# PHP14, PHP14 protein in Homo sapiens

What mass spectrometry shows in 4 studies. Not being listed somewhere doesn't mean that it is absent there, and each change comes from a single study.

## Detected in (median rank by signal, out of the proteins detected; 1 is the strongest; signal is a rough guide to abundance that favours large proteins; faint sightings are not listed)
- kidney perfusate	no. 210 of 310 (1 study)
- mitral valve	no. 380 of 780 (1 study)
- T2 cells	no. 2100 of 4700 (1 study)
- craniopharyngioma	no. 2400 of 5300 (1 study)